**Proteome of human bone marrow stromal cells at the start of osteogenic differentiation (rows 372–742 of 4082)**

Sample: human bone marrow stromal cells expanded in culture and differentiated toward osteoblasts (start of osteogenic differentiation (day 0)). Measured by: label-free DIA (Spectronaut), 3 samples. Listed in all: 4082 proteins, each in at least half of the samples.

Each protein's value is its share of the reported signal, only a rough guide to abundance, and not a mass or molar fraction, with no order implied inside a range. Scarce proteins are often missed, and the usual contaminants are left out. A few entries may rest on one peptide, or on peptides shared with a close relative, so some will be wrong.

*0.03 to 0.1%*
  ACADVL (Very long-chain specific acyl-CoA dehydrogenase, mitochondrial) [P49748]
  ACO1 (Cytoplasmic aconitate hydratase) [P21399]
  ACTR1A (Alpha-centractin) [P61163]
  AKR1B1 (Aldo-keto reductase family 1 member B1) [P15121]
  ALDH1L2 (Mitochondrial 10-formyltetrahydrofolate dehydrogenase) [Q3SY69]
  ALDH5A1 (Succinate-semialdehyde dehydrogenase, mitochondrial) [P51649]
  AP2A2 (AP-2 complex subunit alpha-2) [O94973]
  AP2M1 (AP-2 complex subunit mu) [Q96CW1]
  ARCN1 (Coatomer subunit delta) [P48444]
  ARF4 (ADP-ribosylation factor 4) [P18085]
  ARFGAP1 (ADP-ribosylation factor GTPase-activating protein 1) [Q8N6T3]
  ARHGDIA (Rho GDP-dissociation inhibitor 1) [P52565]
  ARL6IP5 (PRA1 family protein 3) [O75915]
  ASCL4 (Achaete-scute homolog 4) [Q6XD76]
  ASPH (Aspartyl/asparaginyl beta-hydroxylase) [Q12797]
  ATIC (Bifunctional purine biosynthesis protein ATIC) [P31939]
  ATL3 (Atlastin-3) [Q6DD88]
  ATP6V1A (V-type proton ATPase catalytic subunit A) [P38606]
  CAND1 (Cullin-associated NEDD8-dissociated protein 1) [Q86VP6]
  CAPZA1 (F-actin-capping protein subunit alpha-1) [P52907]
  CAPZA2 (F-actin-capping protein subunit alpha-2) [P47755]
  CAV1 (Caveolin-1) [Q03135]
  CAVIN3 (Caveolae-associated protein 3) [Q969G5]
  CBR1 (Carbonyl reductase [NADPH] 1) [P16152]
  CD151 (CD151 antigen) [P48509]
  CD47 (Leukocyte surface antigen CD47) [Q08722]
  CD59 (CD59 glycoprotein) [P13987]
  CLIC4 (Chloride intracellular channel protein 4) [Q9Y696]
  CNN3 (Calponin-3) [Q15417]
  COASY (Bifunctional coenzyme A synthase) [Q13057]
  COL6A6 (Collagen alpha-6(VI) chain) [A6NMZ7]
  COLGALT1 (Procollagen galactosyltransferase 1) [Q8NBJ5]
  CORO1B (Coronin-1B) [Q9BR76]
  CORO1C (Coronin-1C) [Q9ULV4]
  CPNE1 (Copine-1) [Q99829]
  CPNE3 (Copine-3) [O75131]
  CSRP1 (Cysteine and glycine-rich protein 1) [P21291]
  CTNNA1 (Catenin alpha-1) [P35221]
  CTNNB1 (Catenin beta-1) [P35222]
  DBN1 (Drebrin) [Q16643]
  DCTN2 (Dynactin subunit 2) [Q13561]
  DDB1 (DNA damage-binding protein 1) [Q16531]
  DDX1 (ATP-dependent RNA helicase DDX1) [Q92499]
  DDX17 (Probable ATP-dependent RNA helicase DDX17) [Q92841]
  DDX3X (RNA helicase) [A0A0D9SF53]
  DNM1L (Dynamin-1-like protein) [O00429]
  DPP3 (Dipeptidyl peptidase 3) [Q9NY33]
  EHD1 (EH domain-containing protein 1) [Q9H4M9]
  EIF2S1 (Eukaryotic translation initiation factor 2 subunit 1) [P05198]
  EIF2S3 (Eukaryotic translation initiation factor 2 subunit 3) [P41091]
  EIF3B (Eukaryotic translation initiation factor 3 subunit B) [P55884]
  ENG (Endoglin) [P17813]
  EPPK1 (Epiplakin) [P58107]
  ERO1A (ERO1-like protein alpha) [Q96HE7]
  ESYT1 (Extended synaptotagmin-1) [Q9BSJ8]
  ETF1 (Eukaryotic peptide chain release factor subunit 1) [P62495]
  FAP (Prolyl endopeptidase FAP) [Q12884]
  FARSB (Phenylalanine--tRNA ligase beta subunit) [Q9NSD9]
  FCSK (L-fucose kinase) [Q8N0W3]
  FERMT2 (Fermitin family homolog 2) [Q96AC1]
  FUS (RNA-binding protein FUS) [P35637]
  GBA1 (Lysosomal acid glucosylceramidase) [P04062]
  GFAP (Glial fibrillary acidic protein) [P14136]
  GLUD1 (Glutamate dehydrogenase 1, mitochondrial) [P00367]
  GNS (N-acetylglucosamine-6-sulfatase) [P15586]
  GPNMB (Transmembrane glycoprotein NMB) [Q14956]
  GSS (Glutathione synthetase) [P48637]
  H2BC26 (Histone H2B type 3-B) [Q8N257]
  H3-7 (Histone H3-7) [Q5TEC6]
  h3bn98 (40S ribosomal protein S15a) [H3BN98]
  HARS1 (Histidine--tRNA ligase, cytoplasmic) [P12081]
  HNRNPAB (Heterogeneous nuclear ribonucleoprotein A/B) [Q99729]
  HNRNPL (Heterogeneous nuclear ribonucleoprotein L) [P14866]
  HSD17B4 (Peroxisomal multifunctional enzyme type 2) [P51659]
  HSPA4 (Heat shock 70 kDa protein 4) [P34932]
  IKBIP (Inhibitor of nuclear factor kappa-B kinase-interacting protein) [Q70UQ0]
  ILF2 (Interleukin enhancer-binding factor 2) [Q12905]
  IMPDH2 (Inosine-5'-monophosphate dehydrogenase 2) [P12268]
  IPO7 (Importin-7) [O95373]
  KARS1 (Lysine--tRNA ligase) [Q15046]
  KHSRP (Far upstream element-binding protein 2) [Q92945]
  KIF5B (Kinesin-1 heavy chain) [P33176]
  LARS1 (Leucine--tRNA ligase, cytoplasmic) [Q9P2J5]
  LIMA1 (LIM domain and actin-binding protein 1) [Q9UHB6]
  LRPPRC (Leucine-rich PPR motif-containing protein, mitochondrial) [P42704]
  MACROH2A1 (Core histone macro-H2A.1) [O75367]
  MAP1LC3B2/MAP1LC3B/MAP1LC3A (Microtubule-associated protein 1 light chain 3 beta 2) [A6NCE7]
  MATR3 (Matrin-3) [P43243]
  MIF (Macrophage migration inhibitory factor) [P14174]
  MRC2 (C-type mannose receptor 2) [Q9UBG0]
  MTFR1L (Mitochondrial fission regulator 1-like) [Q9H019]
  MYADM (Myeloid-associated differentiation marker) [Q96S97]
  MYL6 (Myosin light polypeptide 6) [P60660]
  NCSTN (Nicastrin) [Q92542]
  NNT (NAD(P) transhydrogenase, mitochondrial) [Q13423]
  NPEPPS (Puromycin-sensitive aminopeptidase) [P55786]
  NSF (Vesicle-fusing ATPase) [P46459]
  OAT (Ornithine aminotransferase, mitochondrial) [P04181]
  OLA1 (Obg-like ATPase 1) [Q9NTK5]
  PA2G4 (Proliferation-associated protein 2G4) [Q9UQ80]
  PAFAH1B2 (Platelet-activating factor acetylhydrolase IB subunit alpha2) [P68402]
  PDIA5 (Protein disulfide-isomerase A5) [Q14554]
  PDLIM4 (PDZ and LIM domain protein 4) [P50479]
  PGAM1 (Phosphoglycerate mutase 1) [P18669]
  PLBD2 (Putative phospholipase B-like 2) [Q8NHP8]
  PLD3 (5'-3' exonuclease PLD3) [Q8IV08]
  PNP (Purine nucleoside phosphorylase) [P00491]
  PPA1 (Inorganic pyrophosphatase) [Q15181]
  PPP1CA (Serine/threonine-protein phosphatase PP1-alpha catalytic subunit) [P62136]
  PPP1R12A (Protein phosphatase 1 regulatory subunit 12A) [O14974]
  PPP3CA (Protein phosphatase 3 catalytic subunit alpha) [Q08209]
  PRDX2 (Peroxiredoxin-2) [P32119]
  PRDX5 (Peroxiredoxin-5, mitochondrial) [P30044]
  PREX2 (Phosphatidylinositol 3,4,5-trisphosphate-dependent Rac exchanger 2 protein) [Q70Z35]
  PRKDC (DNA-dependent protein kinase catalytic subunit) [P78527]
  PSMA4 (Proteasome subunit alpha type-4) [P25789]
  PSMA7 (Proteasome subunit alpha type-7) [O14818]
  PSMC1 (26S proteasome regulatory subunit 4) [P62191]
  PSMC4 (26S proteasome regulatory subunit 6B) [P43686]
  PSMC5 (26S proteasome regulatory subunit 8) [P62195]
  PSMD2 (26S proteasome non-ATPase regulatory subunit 2) [Q13200]
  PSMD5 (26S proteasome non-ATPase regulatory subunit 5) [Q16401]
  PSMD8 (26S proteasome non-ATPase regulatory subunit 8) [P48556]
  PTGES3 (Prostaglandin E synthase 3) [Q15185]
  QARS1 (Glutamine--tRNA ligase) [P47897]
  RAB11B (Ras-related protein Rab-11B) [Q15907]
  RAC1 (Ras-related C3 botulinum toxin substrate 1) [P63000]
  RAD23B (UV excision repair protein RAD23 homolog B) [P54727]
  RBBP4 (Histone-binding protein RBBP4) [Q09028]
  RHOA (Transforming protein RhoA) [P61586]
  RNPEP (Aminopeptidase B) [Q9H4A4]
  RPL11 (Large ribosomal subunit protein uL5) [P62913]
  RPL13A (Large ribosomal subunit protein uL13) [P40429]
  RPL22 (Large ribosomal subunit protein eL22) [P35268]
  RPL24 (Large ribosomal subunit protein eL24) [P83731]
  RPL27 (Large ribosomal subunit protein eL27) [P61353]
  RPL29 (Large ribosomal subunit protein eL29) [P47914]
  RPS11 (Small ribosomal subunit protein uS17) [P62280]
  RPS14 (Small ribosomal subunit protein uS11) [P62263]
  RPS20 (Small ribosomal subunit protein uS10) [P60866]
  RPS23 (Small ribosomal subunit protein uS12) [P62266]
  RPS7 (Small ribosomal subunit protein eS7) [P62081]
  SCARB2 (Lysosome membrane protein 2) [Q14108]
  SEC24D (Protein transport protein Sec24D) [O94855]
  SEPTIN7 (Septin-7) [Q16181]
  SH3BGRL3 (SH3 domain-binding glutamic acid-rich-like protein 3) [Q9H299]
  SLC16A3 (Monocarboxylate transporter 4) [O15427]
  SLC25A6 (ADP/ATP translocase 3) [P12236]
  SLC2A1 (Solute carrier family 2, facilitated glucose transporter member 1) [P11166]
  SLC3A2 (Amino acid transporter heavy chain SLC3A2) [P08195]
  SRP68 (Signal recognition particle subunit SRP68) [Q9UHB9]
  TFG (Protein TFG) [Q92734]
  TFRC (Transferrin receptor protein 1) [P02786]
  TM9SF3 (Transmembrane 9 superfamily member 3) [Q9HD45]
  TMEM43 (Transmembrane protein 43) [Q9BTV4]
  TPM2 (Tropomyosin beta chain) [P07951]
  TSC1 (Hamartin) [Q92574]
  UAP1 (UDP-N-acetylhexosamine pyrophosphorylase) [Q16222]
  UCHL1 (Ubiquitin carboxyl-terminal hydrolase isozyme L1) [P09936]
  UGGT1 (UDP-glucose:glycoprotein glucosyltransferase 1) [Q9NYU2]
  USO1 (General vesicular transport factor p115) [O60763]
  USP5 (Ubiquitin carboxyl-terminal hydrolase 5) [P45974]
  VARS1 (Valine--tRNA ligase) [P26640]
  WARS1 (Tryptophan--tRNA ligase, cytoplasmic) [P23381]
  XPO1 (Exportin-1) [O14980]
  YARS1 (Tyrosine--tRNA ligase, cytoplasmic) [P54577]
  YWHAB (14-3-3 protein beta/alpha) [P31946]
  YWHAG (14-3-3 protein gamma) [P61981]
  YWHAZ (14-3-3 protein zeta/delta) [P63104]

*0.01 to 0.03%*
  ACTR2 (Actin-related protein 2) [P61160]
  ADRM1 (Proteasomal ubiquitin receptor ADRM1) [Q16186]
  AKR1A1 (Aldo-keto reductase family 1 member A1) [P14550]
  AKR1C1 (Aldo-keto reductase family 1 member C1) [Q04828]
  ALDH18A1 (Delta-1-pyrroline-5-carboxylate synthase) [P54886]
  ALDH7A1 (Alpha-aminoadipic semialdehyde dehydrogenase) [P49419]
  ANKFN1 (Ankyrin repeat and fibronectin type-III domain-containing protein 1) [Q8N957]
  AP1G1 (AP-1 complex subunit gamma-1) [O43747]
  AP2S1 (AP-2 complex subunit sigma) [P53680]
  APEH (Acylamino-acid-releasing enzyme) [P13798]
  APEX1 (DNA repair nuclease/redox regulator APEX1) [P27695]
  APRT (Adenine phosphoribosyltransferase) [P07741]
  ARF3/ARF1 (ADP-ribosylation factor 3) [P61204]
  ARPC1A (Actin-related protein 2/3 complex subunit 1A) [Q92747]
  ARPC1B (Actin-related protein 2/3 complex subunit 1B) [O15143]
  ARPC3 (Actin-related protein 2/3 complex subunit 3) [O15145]
  ARPC5 (Actin-related protein 2/3 complex subunit 5) [O15511]
  ASAH1 (Acid ceramidase) [Q13510]
  ASNS (Asparagine synthetase [glutamine-hydrolyzing]) [P08243]
  ATAD3A (ATPase family AAA domain-containing protein 3A) [Q9NVI7]
  ATP2A2 (Sarcoplasmic/endoplasmic reticulum calcium ATPase 2) [P16615]
  ATP2B1 (Plasma membrane calcium-transporting ATPase 1) [P20020]
  ATP5F1C (ATP synthase F(1) complex subunit gamma, mitochondrial) [P36542]
  ATP5PO (ATP synthase peripheral stalk subunit OSCP, mitochondrial) [P48047]
  ATP6V0D1 (V-type proton ATPase subunit d 1) [P61421]
  BZW1 (eIF5-mimic protein 2) [Q7L1Q6]
  CAD (Multifunctional protein CAD) [P27708]
  CAMK2D (Calcium/calmodulin-dependent protein kinase type II subunit delta) [Q13557]
  CDC37 (Hsp90 co-chaperone Cdc37) [Q16543]
  CLTA (Clathrin light chain A) [P09496]
  CMPK1 (UMP-CMP kinase) [P30085]
  CNOT3 (CCR4-NOT transcription complex subunit 3) [O75175]
  COL3A1 (Collagen alpha-1(III) chain) [P02461]
  COL5A1 (Collagen alpha-1(V) chain) [P20908]
  COL8A1 (Collagen alpha-1(VIII) chain) [P27658]
  CSDE1 (Cold shock domain-containing protein E1) [O75534]
  CTNND1 (Catenin delta-1) [O60716]
  CTSZ (Cathepsin Z) [Q9UBR2]
  CTTN (Src substrate cortactin) [Q14247]
  CUTA (Protein CutA) [O60888]
  CYFIP1 (Cytoplasmic FMR1-interacting protein 1) [Q7L576]
  DDX6 (Probable ATP-dependent RNA helicase DDX6) [P26196]
  DECR1 (2,4-dienoyl-CoA reductase [(3E)-enoyl-CoA-producing], mitochondrial) [Q16698]
  DIAPH1 (Protein diaphanous homolog 1) [O60610]
  DNM2 (Dynamin-2) [P50570]
  EEA1 (Early endosome antigen 1) [Q15075]
  EIF2S2 (Eukaryotic translation initiation factor 2 subunit 2) [P20042]
  EIF3C (Eukaryotic translation initiation factor 3 subunit C) [Q99613]
  EIF3L (Eukaryotic translation initiation factor 3 subunit L) [Q9Y262]
  EIF4B (Eukaryotic translation initiation factor 4B) [P23588]
  EIF4G2 (Eukaryotic translation initiation factor 4 gamma 2) [P78344]
  EIF5 (Eukaryotic translation initiation factor 5) [P55010]
  EMD (Emerin) [P50402]
  ENO3 (Beta-enolase) [P13929]
  ERCC6L (DNA excision repair protein ERCC-6-like) [Q2NKX8]
  ERP44 (Endoplasmic reticulum resident protein 44) [Q9BS26]
  FAM114A1 (Protein NOXP20) [Q8IWE2]
  FARSA (Phenylalanine--tRNA ligase alpha subunit) [Q9Y285]
  FLII (Protein flightless-1 homolog) [Q13045]
  FLNC (Filamin-C) [Q14315]
  FTH1 (Ferritin heavy chain) [P02794]
  FUBP1 (Far upstream element-binding protein 1) [Q96AE4]
  G3BP1 (Ras GTPase-activating protein-binding protein 1) [Q13283]
  GAA (Lysosomal alpha-glucosidase) [P10253]
  GALNT1 (Polypeptide N-acetylgalactosaminyltransferase 1) [Q10472]
  GART (Trifunctional purine biosynthetic protein adenosine-3) [P22102]
  GCN1 (Stalled ribosome sensor GCN1) [Q92616]
  GDI1 (Rab GDP dissociation inhibitor alpha) [P31150]
  GET3 (ATPase GET3) [O43681]
  GNA11 (Guanine nucleotide-binding protein subunit alpha-11) [P29992]
  GNAS (Guanine nucleotide-binding protein G(s) subunit alpha isoforms short) [P63092]
  GNB2 (Guanine nucleotide-binding protein G(I)/G(S)/G(T) subunit beta-2) [P62879]
  GOT1 (Aspartate aminotransferase, cytoplasmic) [P17174]
  GOT2 (Aspartate aminotransferase, mitochondrial) [P00505]
  GSPT1 (Eukaryotic peptide chain release factor GTP-binding subunit ERF3A) [P15170]
  H1-2 (Histone H1.2) [P16403]
  HAS1 (Hyaluronan synthase 1) [Q92839]
  HEXB (Beta-hexosaminidase subunit beta) [P07686]
  HMOX1 (Heme oxygenase 1) [P09601]
  HNRNPA3 (Heterogeneous nuclear ribonucleoprotein A3) [P51991]
  HNRNPDL (Heterogeneous nuclear ribonucleoprotein D-like) [O14979]
  HNRNPH1 (Heterogeneous nuclear ribonucleoprotein H) [P31943]
  HNRNPR (Heterogeneous nuclear ribonucleoprotein R) [O43390]
  HNRNPUL2 (Heterogeneous nuclear ribonucleoprotein U-like protein 2) [Q1KMD3]
  HSP90AB4P (Putative heat shock protein HSP 90-beta 4) [Q58FF6]
  HSPA1L (Heat shock 70 kDa protein 1-like) [P34931]
  IGFBP7 (Insulin-like growth factor-binding protein 7) [Q16270]
  ITGA3 (Integrin alpha-3) [P26006]
  ITGA5 (Integrin alpha-5) [P08648]
  KHDRBS1 (KH domain-containing, RNA-binding, signal transduction-associated protein 1) [Q07666]
  KLC1 (Kinesin light chain 1) [Q07866]
  KPNA6 (Importin subunit alpha-7) [O60684]
  LAP3 (Cytosol aminopeptidase) [P28838]
  LMNB1 (Lamin-B1) [P20700]
  LMNB2 (Lamin-B2) [Q03252]
  LOX (Protein-lysine 6-oxidase) [P28300]
  LRRC47 (Leucine-rich repeat-containing protein 47) [Q8N1G4]
  LSS (Lanosterol synthase) [P48449]
  MAGED1 (Melanoma-associated antigen D1) [Q9Y5V3]
  MAMDC2 (MAM domain-containing protein 2) [Q7Z304]
  MAP1A (Microtubule-associated protein 1A) [P78559]
  MAP4K4 (Mitogen-activated protein kinase kinase kinase kinase 4) [O95819]
  MAPK1 (Mitogen-activated protein kinase 1) [P28482]
  MAPRE3 (Microtubule-associated protein RP/EB family member 3) [Q9UPY8]
  MAT2A (S-adenosylmethionine synthase isoform type-2) [P31153]
  MFGE8 (Lactadherin) [Q08431]
  MLEC (Malectin) [Q14165]
  MOGS (Mannosyl-oligosaccharide glucosidase) [Q13724]
  MT-CO2 (Cytochrome c oxidase subunit 2) [P00403]
  MYH10 (Myosin-10) [P35580]
  MYL12B/MYL12A (Myosin regulatory light chain 12B) [O14950]
  MYL9 (Myosin regulatory light polypeptide 9) [P24844]
  NAA15 (N-alpha-acetyltransferase 15, NatA auxiliary subunit) [Q9BXJ9]
  NAPA (Alpha-soluble NSF attachment protein) [P54920]
  NPTN (Neuroplastin) [Q9Y639]
  NUDC (Nuclear migration protein nudC) [Q9Y266]
  OXSR1 (Serine/threonine-protein kinase OSR1) [O95747]
  P3H4 (Endoplasmic reticulum protein SC65) [Q92791]
  PABPC4 (Polyadenylate-binding protein 4) [Q13310]
  PAICS (Bifunctional phosphoribosylaminoimidazole carboxylase/phosphoribosylaminoimidazole succinocarboxamide synthetase) [P22234]
  PAK2 (Serine/threonine-protein kinase PAK 2) [Q13177]
  PARVA (Alpha-parvin) [Q9NVD7]
  PCNA (Proliferating cell nuclear antigen) [P12004]
  PCOLCE (Procollagen C-endopeptidase enhancer 1) [Q15113]
  PDGFRB (Platelet-derived growth factor receptor beta) [P09619]
  PGM3 (Phosphoacetylglucosamine mutase) [O95394]
  PGRMC1 (Membrane-associated progesterone receptor component 1) [O00264]
  PICALM (Phosphatidylinositol-binding clathrin assembly protein) [Q13492]
  PLPP3 (Phospholipid phosphatase 3) [O14495]
  PPIC (Peptidyl-prolyl cis-trans isomerase C) [P45877]
  PPP1CB (Serine/threonine-protein phosphatase PP1-beta catalytic subunit) [P62140]
  PRDX3 (Thioredoxin-dependent peroxide reductase, mitochondrial) [P30048]
  PRKAR1A (cAMP-dependent protein kinase type I-alpha regulatory subunit) [P10644]
  PSAP (Prosaposin) [P07602]
  PSMA6 (Proteasome subunit alpha type-6) [P60900]
  PSMC3 (26S proteasome regulatory subunit 6A) [R4GNH3]
  PSMD13 (26S proteasome non-ATPase regulatory subunit 13) [Q9UNM6]
  PSMD14 (26S proteasome non-ATPase regulatory subunit 14) [O00487]
  PSMD3 (26S proteasome non-ATPase regulatory subunit 3) [O43242]
  PTBP1 (Polypyrimidine tract-binding protein 1) [P26599]
  PTGES (Prostaglandin E synthase) [O14684]
  PTTG1IP (Pituitary tumor-transforming gene 1 protein-interacting protein) [P53801]
  RAB1A (Ras-related protein Rab-1A) [P62820]
  RAB2A (Ras-related protein Rab-2A) [P61019]
  RAB6A (Ras-related protein Rab-6A) [P20340]
  RAE1 (mRNA export factor RAE1) [P78406]
  RHOC (Rho-related GTP-binding protein RhoC) [P08134]
  RPL10 (Large ribosomal subunit protein uL16) [P27635]
  RPL18A (Large ribosomal subunit protein eL20) [Q02543]
  RPL21 (Large ribosomal subunit protein eL21) [P46778]
  RPL28 (Large ribosomal subunit protein eL28) [P46779]
  RPL31 (Large ribosomal subunit protein eL31) [P62899]
  RPL35 (Large ribosomal subunit protein uL29) [P42766]
  RPL35A (Large ribosomal subunit protein eL33) [P18077]
  RPL9 (Large ribosomal subunit protein uL6) [P32969]
  RPS12 (Small ribosomal subunit protein eS12) [P25398]
  RPS19 (Small ribosomal subunit protein eS19) [P39019]
  RPS26 (Small ribosomal subunit protein eS26) [P62854]
  RPS5 (Small ribosomal subunit protein uS7) [P46782]
  RSU1 (Ras suppressor protein 1) [Q15404]
  RTCB (RNA-splicing ligase RtcB homolog) [Q9Y3I0]
  RUVBL1 (RuvB-like 1) [Q9Y265]
  RUVBL2 (RuvB-like 2) [Q9Y230]
  S100A10 (Protein S100-A10) [P60903]
  S100A11 (Protein S100-A11) [P31949]
  SAMM50 (Sorting and assembly machinery component 50 homolog) [Q9Y512]
  SAR1A (Small COPII coat GTPase SAR1A) [Q9NR31]
  SEC13 (Protein SEC13 homolog) [P55735]
  SEC22B (Vesicle-trafficking protein SEC22b) [O75396]
  SEC24C (Protein transport protein Sec24C) [P53992]
  SEC63 (Translocation protein SEC63 homolog) [Q9UGP8]
  SET (Protein SET) [Q01105]
  SF3B1 (Splicing factor 3B subunit 1) [O75533]
  SF3B3 (Splicing factor 3B subunit 3) [Q15393]
  SLC1A5 (Neutral amino acid transporter B(0)) [Q15758]
  SLC35B2 (Adenosine 3'-phospho 5'-phosphosulfate transporter 1) [Q8TB61]
  SLC7A5 (Large neutral amino acids transporter small subunit 1) [Q01650]
  SNX9 (Sorting nexin-9) [Q9Y5X1]
  SQOR (Sulfide:quinone oxidoreductase, mitochondrial) [Q9Y6N5]
  SRSF6 (Serine/arginine-rich splicing factor 6) [Q13247]
  SSB (Lupus La protein) [P05455]
  STT3B (Dolichyl-diphosphooligosaccharide--protein glycosyltransferase subunit STT3B) [Q8TCJ2]
  SYPL1 (Synaptophysin-like protein 1) [Q16563]
  TMEM109 (Voltage-gated monoatomic cation channel TMEM109) [Q9BVC6]
  TMEM119 (Transmembrane protein 119) [Q4V9L6]
  TMPO (Lamina-associated polypeptide 2, isoforms beta/gamma) [P42167]
  TMX3 (Protein disulfide-isomerase TMX3) [Q96JJ7]
  TNPO1 (Transportin-1) [Q92973]
  TPD52L2 (Tumor protein D54) [O43399]
  TPP1 (Tripeptidyl-peptidase 1) [O14773]
  TPP2 (Tripeptidyl-peptidase 2) [P29144]
  TUBB3 (Tubulin beta-3 chain) [Q13509]
  TXNL1 (Thioredoxin-like protein 1) [O43396]
  UBE2N (Ubiquitin-conjugating enzyme E2 N) [P61088]
  UBE2V1 (Ubiquitin-conjugating enzyme E2 variant 1) [Q13404]
  UPF1 (Regulator of nonsense transcripts 1) [Q92900]
  UROD (Uroporphyrinogen decarboxylase) [P06132]
  USP14 (Ubiquitin carboxyl-terminal hydrolase 14) [P54578]
  VAPA (Vesicle-associated membrane protein-associated protein A) [Q9P0L0]
  VPS4A (Vacuolar protein sorting-associated protein 4A) [Q9UN37]
  YBX3 (Y-box-binding protein 3) [P16989]
  YWHAE (14-3-3 protein epsilon) [P62258]